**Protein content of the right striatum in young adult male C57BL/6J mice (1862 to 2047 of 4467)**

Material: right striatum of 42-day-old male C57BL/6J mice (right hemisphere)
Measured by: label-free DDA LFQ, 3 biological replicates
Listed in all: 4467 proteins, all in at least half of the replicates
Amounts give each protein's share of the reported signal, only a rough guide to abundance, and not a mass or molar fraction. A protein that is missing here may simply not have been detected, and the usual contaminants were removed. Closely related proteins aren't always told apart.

| gene name | accession | protein name | abundance (ppm) |
| --- | --- | --- | --- |
| Dazap1 | Q9JII5 | DAZ-associated protein 1 | 47 |
| Selenbp1/Selenbp2 | P17563 | Methanethiol oxidase | 47 |
| Tsfm | Q9CZR8 | Elongation factor Ts, mitochondrial | 47 |
| Ppfia2 | Q8BSS9 | Liprin-alpha-2 | 46 |
| Hmgcs1 | Q8JZK9 | Hydroxymethylglutaryl-CoA synthase, cytoplasmic | 46 |
| Impdh1 | P50096 | Inosine-5'-monophosphate dehydrogenase 1 | 46 |
| Fyn | P39688 | Tyrosine-protein kinase Fyn | 46 |
| Ampd2 | Q9DBT5 | AMP deaminase 2 | 46 |
| Acox1 | Q9R0H0 | Peroxisomal acyl-coenzyme A oxidase 1 | 46 |
| Rnf214 | Q8BFU3 | RING finger protein 214 | 46 |
| Dnaja4 | Q9JMC3 | DnaJ homolog subfamily A member 4 | 46 |
| Ptk2 | P34152 | Focal adhesion kinase 1 | 46 |
| Slc27a4 | Q91VE0 | Long-chain fatty acid transport protein 4 | 46 |
| Scfd1 | Q8BRF7 | Sec1 family domain-containing protein 1 | 46 |
| Wdr77 | Q99J09 | Methylosome protein WDR77 | 46 |
| Cyb5r1 | Q9DB73 | NADH-cytochrome b5 reductase 1 | 46 |
| Elmo1 | Q8BPU7 | Engulfment and cell motility protein 1 | 46 |
| Dguok | Q9QX60 | Deoxyguanosine kinase, mitochondrial | 46 |
| Dhdh | Q9DBB8 | Trans-1,2-dihydrobenzene-1,2-diol dehydrogenase | 46 |
| Acadvl | P50544 | Very long-chain specific acyl-CoA dehydrogenase, mitochondrial | 46 |
| Coq9 | Q8K1Z0 | Ubiquinone biosynthesis protein COQ9, mitochondrial | 46 |
| Slc1a4 | O35874 | Neutral amino acid transporter A | 46 |
| Gbe1 | Q9D6Y9 | 1,4-alpha-glucan-branching enzyme | 46 |
| Clptm1 | Q8VBZ3 | Putative lipid scramblase CLPTM1 | 45 |
| Camsap3 | Q80VC9 | Calmodulin-regulated spectrin-associated protein 3 | 45 |
| Lamb2 | Q61292 | Laminin subunit beta-2 | 45 |
| Cul4b | A2A432 | Cullin-4B | 45 |
| Rbp1 | Q00915 | Retinol-binding protein 1 | 45 |
| Braf | P28028 | Serine/threonine-protein kinase B-raf | 45 |
| Shank2 | Q80Z38 | SH3 and multiple ankyrin repeat domains protein 2 | 45 |
| Puf60 | Q3UEB3 | Poly(U)-binding-splicing factor PUF60 | 45 |
| Cyfip1 | Q7TMB8 | Cytoplasmic FMR1-interacting protein 1 | 45 |
| H1-0 | P10922 | Histone H1.0 | 45 |
| Hnrnph3 | D3Z3N4 | Heterogeneous nuclear ribonucleoprotein H3 | 45 |
| Cpt1c | Q8BGD5 | Palmitoyl thioesterase CPT1C | 45 |
| Rapgef4 | Q9EQZ6 | Rap guanine nucleotide exchange factor 4 | 45 |
| Rab3b | Q9CZT8 | Ras-related protein Rab-3B | 45 |
| Dnajc7 | Q9QYI3 | DnaJ homolog subfamily C member 7 | 45 |
| Cul1 | Q9WTX6 | Cullin-1 | 45 |
| Gpsm1 | Q6IR34 | G-protein-signaling modulator 1 | 45 |
| Cd9 | P40240 | CD9 antigen | 45 |
| Ndufaf2 | Q59J78 | NADH dehydrogenase [ubiquinone] 1 alpha subcomplex assembly factor 2 | 45 |
| Serpinb6 | Q60854 | Serpin B6 | 45 |
| Kcnma1 | Q08460 | Calcium-activated potassium channel subunit alpha-1 | 44 |
| Cope | O89079 | Coatomer subunit epsilon | 44 |
| Arfgef2 | A2A5R2 | Brefeldin A-inhibited guanine nucleotide-exchange protein 2 | 44 |
| Prrc2c | Q3TLH4 | Protein PRRC2C | 44 |
| Synj2bp | Q9D6K5 | Synaptojanin-2-binding protein | 44 |
| Atxn2l | Q7TQH0 | Ataxin-2-like protein | 44 |
| Syt12 | Q920N7 | Synaptotagmin-12 | 44 |
| Emd | O08579 | Emerin | 44 |
| Rbm39 | Q8VH51 | RNA-binding protein 39 | 44 |
| Sumo2 | P61957 | Small ubiquitin-related modifier 2 | 44 |
| Frrs1l | B1AXV0 | DOMON domain-containing protein FRRS1L | 44 |
| Msn | P26041 | Moesin | 44 |
| Ajm1 | A2AJA9 | Apical junction component 1 homolog | 44 |
| Cops7b | Q8BV13 | COP9 signalosome complex subunit 7b | 44 |
| Mrps36 | Q9D6T9 | 28S ribosomal protein S36, mitochondrial | 44 |
| Chat | Q03059 | Choline O-acetyltransferase | 44 |
| Flad1 | Q8R123 | FAD synthase | 44 |
| Rpl23 | P62830 | Large ribosomal subunit protein uL14 | 44 |
| Glrx | Q9QUH0 | Glutaredoxin-1 | 44 |
| Klc2 | O88448 | Kinesin light chain 2 | 44 |
| Aldh3a2 | P47740 | Aldehyde dehydrogenase family 3 member A2 | 44 |
| Dynlt3 | P56387 | Dynein light chain Tctex-type 3 | 44 |
| Dnajb6 | O54946 | DnaJ homolog subfamily B member 6 | 44 |
| Synrg | Q5SV85 | Synergin gamma | 44 |
| Eif4g3 | Q80XI3 | Eukaryotic translation initiation factor 4 gamma 3 | 44 |
| Cacnb1 | Q8R3Z5 | Voltage-dependent L-type calcium channel subunit beta-1 | 44 |
| Hdhd3 | Q9CYW4 | Haloacid dehalogenase-like hydrolase domain-containing protein 3 | 44 |
| Dock4 | P59764 | Dedicator of cytokinesis protein 4 | 43 |
| Vps53 | Q8CCB4 | Vacuolar protein sorting-associated protein 53 homolog | 43 |
| Map7d1 | A2AJI0 | MAP7 domain-containing protein 1 | 43 |
| Tenm4 | Q3UHK6 | Teneurin-4 | 43 |
| Decr1 | Q9CQ62 | 2,4-dienoyl-CoA reductase [(3E)-enoyl-CoA-producing], mitochondrial | 43 |
| Rpl18 | P35980 | Large ribosomal subunit protein eL18 | 43 |
| Ak2 | Q9WTP6 | Adenylate kinase 2, mitochondrial | 43 |
| Plppr3 | Q7TPB0 | Phospholipid phosphatase-related protein type 3 | 43 |
| Lnpk | Q7TQ95 | Endoplasmic reticulum junction formation protein lunapark | 43 |
| Dnajb4 | Q9D832 | DnaJ homolog subfamily B member 4 | 43 |
| Padi2 | Q08642 | Protein-arginine deiminase type-2 | 43 |
| Psmd8 | Q9CX56 | 26S proteasome non-ATPase regulatory subunit 8 | 43 |
| Pgam2 | O70250 | Phosphoglycerate mutase 2 | 43 |
| Snx4 | Q91YJ2 | Sorting nexin-4 | 43 |
| Copg1 | Q9QZE5 | Coatomer subunit gamma-1 | 43 |
| Aplp2 | Q06335 | Amyloid beta precursor like protein 2 | 43 |
| Smap2 | Q7TN29 | Stromal membrane-associated protein 2 | 43 |
| Sdr39u1 | Q5M8N4 | Epimerase family protein SDR39U1 | 43 |
| Fkbp3 | Q62446 | Peptidyl-prolyl cis-trans isomerase FKBP3 | 43 |
| Hsdl1 | Q8BTX9 | Inactive hydroxysteroid dehydrogenase-like protein 1 | 43 |
| Ahcyl2 | Q68FL4 | Putative adenosylhomocysteinase 3 | 43 |
| Cpne4 | Q8BLR2 | Copine-4 | 43 |
| Erlin2 | Q8BFZ9 | Erlin-2 | 43 |
| Aip | O08915 | AH receptor-interacting protein | 42 |
| Opalin | Q7M750 | Opalin | 42 |
| Grn | P28798 | Progranulin | 42 |
| Atg3 | Q9CPX6 | Ubiquitin-like-conjugating enzyme ATG3 | 42 |
| Cmas | Q99KK2 | N-acylneuraminate cytidylyltransferase | 42 |
| Gm15800 | E9Q2E4 | HECT domain E3 ubiquitin protein ligase 4 | 42 |
| Avl9 | Q80U56 | Late secretory pathway protein AVL9 homolog | 42 |
| Syt2 | P46097 | Synaptotagmin-2 | 42 |
| Tnpo3 | Q6P2B1 | Transportin-3 | 42 |
| Lrba | Q9ESE1 | Lipopolysaccharide-responsive and beige-like anchor protein | 42 |
| Anxa3 | O35639 | Annexin A3 | 42 |
| Gstz1 | Q9WVL0 | Maleylacetoacetate isomerase | 42 |
| Inpp5a | Q7TNC9 | Inositol polyphosphate-5-phosphatase A | 42 |
| Znf638 | Q61464 | Zinc finger protein 638 | 42 |
| Eif3h | Q91WK2 | Eukaryotic translation initiation factor 3 subunit H | 42 |
| Srsf4 | Q8VE97 | Serine/arginine-rich splicing factor 4 | 42 |
| Ptpra | P18052 | Receptor-type tyrosine-protein phosphatase alpha | 42 |
| Slc25a13 | Q9QXX4 | Electrogenic aspartate/glutamate antiporter SLC25A13, mitochondrial | 42 |
| Hecw2 | Q6I6G8 | E3 ubiquitin-protein ligase HECW2 | 42 |
| Evl | P70429 | Ena/VASP-like protein | 42 |
| Tmx4 | Q8C0L0 | Thioredoxin-related transmembrane protein 4 | 42 |
| Sacs | Q9JLC8 | Sacsin | 42 |
| Prxl2b | Q9DB60 | Prostamide/prostaglandin F synthase | 42 |
| Pnp | P23492 | Purine nucleoside phosphorylase | 42 |
| Ppp6r1 | Q7TSI3 | Serine/threonine-protein phosphatase 6 regulatory subunit 1 | 41 |
| Armc10 | Q9D0L7 | Armadillo repeat-containing protein 10 | 41 |
| Grcc10 | O35127 | Protein C10 | 41 |
| Map2k2 | Q63932 | Dual specificity mitogen-activated protein kinase kinase 2 | 41 |
| Ccny | Q8BGU5 | Cyclin-Y | 41 |
| Myo1b | P46735 | Unconventional myosin-Ib | 41 |
| Rab6a | P35279 | Ras-related protein Rab-6A | 41 |
| Tmem30a | Q8VEK0 | Cell cycle control protein 50A | 41 |
| Fn3krp | Q8K274 | Ketosamine-3-kinase | 41 |
| Pmpcb | Q9CXT8 | Mitochondrial-processing peptidase subunit beta | 41 |
| Elmod1 | Q3V1U8 | ELMO domain-containing protein 1 | 41 |
| Marcksl1 | P28667 | MARCKS-related protein | 41 |
| Cygb | Q9CX80 | Cytoglobin | 41 |
| Aldh18a1 | Q9Z110 | Delta-1-pyrroline-5-carboxylate synthase | 41 |
| Ewsr1 | Q61545 | RNA-binding protein EWS | 41 |
| Magi2 | Q9WVQ1 | Membrane-associated guanylate kinase, WW and PDZ domain-containing protein 2 | 41 |
| Prkcd | P28867 | Protein kinase C delta type | 41 |
| Lpcat4 | Q6NVG1 | Lysophospholipid acyltransferase LPCAT4 | 41 |
| Rabl6 | Q5U3K5 | Rab-like protein 6 | 41 |
| Fah | P35505 | Fumarylacetoacetase | 41 |
| Ppp2r2c | Q8BG02 | Serine/threonine-protein phosphatase 2A 55 kDa regulatory subunit B gamma isoform | 41 |
| Lrrc4b | P0C192 | Leucine-rich repeat-containing protein 4B | 41 |
| Cars1 | Q9ER72 | Cysteine--tRNA ligase, cytoplasmic | 41 |
| Adissp | Q9D1K7 | Adipose-secreted signaling protein | 41 |
| Ppp1r11 | Q8K1L5 | E3 ubiquitin-protein ligase PPP1R11 | 41 |
| Rps11 | P62281 | Small ribosomal subunit protein uS17 | 41 |
| Rps15a | P62245 | Small ribosomal subunit protein uS8 | 41 |
| Cacng8 | Q8VHW2 | Voltage-dependent calcium channel gamma-8 subunit | 41 |
| Tmx3 | Q8BXZ1 | Protein disulfide-isomerase TMX3 | 41 |
| Wdr54 | Q9R0D8 | WD repeat-containing protein 54 | 41 |
| Rpl24 | Q8BP67 | Large ribosomal subunit protein eL24 | 41 |
| Edc4 | Q3UJB9 | Enhancer of mRNA-decapping protein 4 | 41 |
| Api5 | O35841 | Apoptosis inhibitor 5 | 41 |
| Zc2hc1a | Q8BJH1 | Zinc finger C2HC domain-containing protein 1A | 41 |
| Faf2 | Q3TDN2 | FAS-associated factor 2 | 41 |
| Eef1e1 | Q9D1M4 | Eukaryotic translation elongation factor 1 epsilon-1 | 41 |
| Adcy9 | P51830 | Adenylate cyclase type 9 | 41 |
| Aplp1 | Q03157 | Amyloid beta precursor like protein 1 | 41 |
| F8a1 | Q00558 | 40-kDa huntingtin-associated protein | 40 |
| Rps26 | P62855 | Small ribosomal subunit protein eS26 | 40 |
| Gatd1 | Q8BFQ8 | Glutamine amidotransferase-like class 1 domain-containing protein 1 | 40 |
| Tsg101 | Q61187 | Tumor susceptibility gene 101 protein | 40 |
| Sort1 | Q6PHU5 | Sortilin | 40 |
| Ecpas | Q6PDI5 | Proteasome adapter and scaffold protein ECM29 | 40 |
| Kcna2 | P63141 | Potassium voltage-gated channel subfamily A member 2 | 40 |
| Eif3e | P60229 | Eukaryotic translation initiation factor 3 subunit E | 40 |
| Zfr | O88532 | Zinc finger RNA-binding protein | 40 |
| Chmp7 | Q8R1T1 | Charged multivesicular body protein 7 | 40 |
| Pcbp3 | P57722 | Poly(rC)-binding protein 3 | 40 |
| Fam171a2 | A2A699 | Protein FAM171A2 | 40 |
| Heatr5b | Q8C547 | HEAT repeat-containing protein 5B | 40 |
| Prmt5 | Q8CIG8 | Protein arginine N-methyltransferase 5 | 40 |
| Atg7 | Q9D906 | Ubiquitin-like modifier-activating enzyme ATG7 | 40 |
| Gga3 | Q8BMI3 | ADP-ribosylation factor-binding protein GGA3 | 40 |
| Tra2b | P62996 | Transformer-2 protein homolog beta | 40 |
| Nrn1 | Q8CFV4 | Neuritin | 40 |
| Tsc22d1 | P62500 | TSC22 domain family protein 1 | 40 |
| Snx5 | Q9D8U8 | Sorting nexin-5 | 40 |
| Gabrb3 | P63080 | Gamma-aminobutyric acid receptor subunit beta-3 | 40 |
| Cnn3 | Q9DAW9 | Calponin-3 | 40 |
| Eif4g2 | Q62448 | Eukaryotic translation initiation factor 4 gamma 2 | 39 |
| Ptprf | A2A8L5 | Receptor-type tyrosine-protein phosphatase F | 39 |
| Arcn1 | Q5XJY5 | Coatomer subunit delta | 39 |
| Pkia | P63248 | cAMP-dependent protein kinase inhibitor alpha | 39 |
| Pck2 | Q8BH04 | Phosphoenolpyruvate carboxykinase [GTP], mitochondrial | 39 |
| Psmd9 | Q9CR00 | 26S proteasome non-ATPase regulatory subunit 9 | 39 |
| Scoc | Q78YZ6 | Short coiled-coil protein | 39 |
| Vps25 | Q9CQ80 | Vacuolar protein-sorting-associated protein 25 | 39 |
| Fahd1 | Q8R0F8 | Oxaloacetate tautomerase FAHD1, mitochondrial | 39 |